# TOGARAM2 TOG array regulator of axonemal microtubules protein 2 in Homo sapiens

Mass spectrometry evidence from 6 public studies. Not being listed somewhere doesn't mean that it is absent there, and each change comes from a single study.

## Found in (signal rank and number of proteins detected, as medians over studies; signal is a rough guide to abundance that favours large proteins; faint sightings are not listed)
• MO3.13 cells: #750 of 1700 (1 study)
• dermal fibroblasts: #3100 of 5700 (1 study)

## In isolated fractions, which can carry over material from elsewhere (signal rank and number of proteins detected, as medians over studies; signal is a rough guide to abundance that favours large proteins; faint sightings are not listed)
• foreskin fibroblasts, nucleus: #540 of 4500 (1 study)

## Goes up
• human induced pluripotent stem cells 201B7 vs human dermal fibroblasts HDF1388 in culture | iPSC 201B7 vs parental dermal fibroblasts | quantified only in iPSC (n=3)

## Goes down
• human U251 glioblastoma cells under continuous temozolomide treatment | temozolomide for 6 days vs untreated | 2.2-fold (n=5)
• human U251 glioblastoma cells under continuous temozolomide treatment | temozolomide for 10 days vs untreated | 1.6-fold (n=5)

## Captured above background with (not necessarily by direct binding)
• streptavidin pull-downs of newly synthesized extracellular matrix proteins from human NCI-H358 lung carcinoma cells grown in decellularized rat lung scaffolds | Ac4GalNAz-labelled pull-down vs vehicle (DMSO) pull-down | quantified only in scaffold Ac4GalNAz (n=3)
• streptavidin pull-downs of newly synthesized extracellular matrix proteins from human NCI-H358 lung carcinoma cell tumoroids | Ac4GalNAz-labelled pull-down vs vehicle (DMSO) pull-down | quantified only in tumoroid Ac4GalNAz (n=4)

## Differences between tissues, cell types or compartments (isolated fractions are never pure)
• Homo sapiens foreskin fibroblasts | nuclear vs cytoplasmic fraction, mock-infected | 33-fold higher (n=3)